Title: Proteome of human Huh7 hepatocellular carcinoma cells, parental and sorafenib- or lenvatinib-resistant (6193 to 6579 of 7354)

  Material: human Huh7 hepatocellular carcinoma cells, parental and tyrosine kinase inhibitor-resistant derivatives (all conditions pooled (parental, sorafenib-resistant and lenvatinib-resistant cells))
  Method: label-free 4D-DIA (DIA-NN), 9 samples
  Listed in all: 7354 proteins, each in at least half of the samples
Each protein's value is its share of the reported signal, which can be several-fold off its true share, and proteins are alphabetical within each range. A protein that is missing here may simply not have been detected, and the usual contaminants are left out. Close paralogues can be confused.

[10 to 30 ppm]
  ABHD13
  ACAP2
  ACP3
  ANKIB1
  ANKRD40
  ANXA8/ANXA8L1
  ARG1
  ASMTL
  ATP13A2
  AURKA
  BCLAF3
  BIN1
  BLOC1S2
  BLTP1
  BTN3A3
  C1RL
  C2orf49
  C2orf69
  C5orf22
  CASP8AP2
  CAV2
  CCDC28A
  CCDC77
  CCDC80
  CDC6
  CDR2L
  CENPI
  CENPN
  CENPS
  CETN3
  CHD1L
  CINP
  CKS2
  CLTCL1
  CNOT4
  COL11A1
  CREB5
  CRLF3
  CYP4F3
  DCBLD2
  DDX60
  DGCR2
  DHX40
  DIXDC1
  DSCC1
  ELOVL2
  EMB
  EML2
  ENPEP
  ERCC1
  ERP27
  ETFRF1
  EXT1
  F8A1
  FAM234B
  FAM83D
  FBN1
  FEM1B
  FICD
  FIG4
  FILIP1L
  FRA10AC1
  G2E3
  GAN
  GAS2
  GCNT2
  GNAZ
  GNPTAB
  GPATCH2
  GPX2
  GRTP1
  GSDME
  GTSF1
  HAUS1
  HAUS2
  HAUS5
  HEATR5B
  HMBOX1
  HNF1B
  HPS3
  HSPA12B
  IFRD1
  IFRD2
  IFT140
  IFT20
  IRS1
  ITPKA
  JRKL
  KIAA1549
  KIFBP
  KITLG
  KLHL12
  LIN37
  MAPK9
  MBIP
  MCAM
  MCM8
  MCOLN3
  MEIS3P1/MEIS3P2/MEIS3
  MID1IP1
  MON1B
  MORC3
  MSANTD4
  MTHFR
  MTMR4
  MVK
  MYD88
  NDEL1
  NHEJ1
  NR2C2AP
  NRP2
  NT5C
  NXN
  OFD1
  OGFOD1
  OMA1
  PDCD2
  PECAM1
  PFKFB2
  PGS1
  PHLDB1
  PHLDB3
  PKD2
  PKNOX1
  POLR3H
  PPM1D
  PTTG1/PTTG2
  PWWP3A
  RAB3IL1
  RAP1GDS1
  RBM4B
  RGN
  RIPOR1
  RSAD1
  RUFY2
  SCN9A
  SCRN2
  SECISBP2L
  SEPHS2
  SEPTIN8
  SERPINA3
  SETD3
  SHARPIN
  SKA3
  SLC10A7
  SLC15A1
  SLC25A28
  SLC2A4
  SLC44A3
  SMG7
  SNAPC4
  SNX19
  SP3
  SPAG5
  SS18L2
  SYT1
  TAF8
  TBC1D24
  TCF7L2
  TEP1
  TLR2
  TMEM222
  TP53BP2
  TP53RK
  TPMT
  TRANK1
  TRIO
  TSPAN31
  TTC14
  TUBGCP3
  UAP1
  UBASH3B
  ULK1
  URI1
  VCAN
  WDR41
  WDR45
  WDR59
  ZBTB17
  ZBTB40
  ZHX1
  ZNF121
  ZNF462
  ZNF608
  ZNF93

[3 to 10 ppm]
  ABCG2
  ACSM2A
  ADARB1
  ADGRA3
  ALKBH1
  ALKBH7
  ANAPC2
  ANKMY2
  ANKRD17
  APTX
  ARHGEF17
  ARHGEF5
  ASF1A
  ASXL2
  ATG16L1
  ATP2A3
  ATR
  BCAS1
  BNIP2
  BRAP
  C1R
  CCNK
  CCNL2
  CCNT2
  CCNY
  CDC26
  CENPP
  CEP350
  CEP63
  CFAP298
  CHSY3
  CLSTN1
  CNTROB
  COL16A1
  COP1
  CREB3L3
  CRYL1
  CSGALNACT1
  CTNND2
  CYSTM1
  DCAF6
  DCP1B
  DENND11
  DESI2
  DHFR
  DHX32
  DMGDH
  DYRK1A
  ECHDC2
  EPB41L4B
  EPC2
  ERCC4
  ERVMER34-1
  ESCO2
  F13A1
  F7
  FADD
  FAM210B
  FASTKD3
  FAT4
  FBLIM1
  FBRS
  FBXL12
  FBXL2
  FKTN
  FLYWCH2
  FOXRED2
  FSBP
  GALNT13
  GLMN
  GNL1
  GON4L
  GPANK1
  GPR37
  HEATR6
  HLA-H
  HMCES
  HOMER1
  HOMER3
  HS6ST2
  IFIH1
  IGFBP7
  IKBKG
  IL17RB
  INHBE
  INTS6L
  ITGB3BP
  KANSL2
  KCTD12
  KIAA1143
  KIF18B
  KLF16
  KLHL5
  KRCC1
  KYAT1
  LRRC41
  LRRC8C
  LZTS2
  MAP2K3
  MBD6
  MED11
  METTL13
  MKRN1
  MMS22L
  MPC1
  MSH3
  MSL2
  MTM1
  MTR
  MYNN
  MYO1A
  MYPOP
  N4BP2
  NADSYN1
  NAV2
  NCOR2
  NEK6
  NEURL4
  NFX1
  NOMO1
  NUDT3
  NUF2
  OAF
  OSBPL1A
  OTUD4
  PDE5A
  PDXP
  PHACTR2
  PIAS2
  PKMYT1
  POP5
  PPP1R21
  PPP6R1
  PTPN9
  PYGO2
  QSER1
  RAD9A
  RASAL2
  RC3H1
  REL
  RFFL
  RIPK2
  RMI1
  RNASE4
  ROBO1
  RPAP1
  RPL22L1
  RPS6KA4
  SBF2
  SBNO1
  SCNM1
  SEC14L1
  SENP5
  SETD9
  SETMAR
  SFMBT1
  SH3PXD2B
  SHKBP1
  SLC17A9
  SLC26A2
  SLC6A9
  SMARCAL1
  SMPD2
  SNX15
  SPG11
  SPHK2
  SPRYD3
  STEAP2
  STK38
  SUPT20H
  TANC1
  TENT2
  TIMP1
  TK1
  TLR3
  TMC7
  TMED8
  TMEM131L
  TMEM69
  TNFRSF11B
  TRAFD1
  TRAPPC2/TRAPPC2B
  TRPV4
  TSC22D4
  TSEN2
  TULP3
  TXNDC9
  TXNIP
  TYSND1
  VIPAS39
  VPS36
  WIPF2
  ZDHHC2
  ZFHX3
  ZFY/ZFX
  ZHX3
  ZMYND11
  ZNF417
  ZNF446
  ZNF532
  ZNF791
  ZNRF1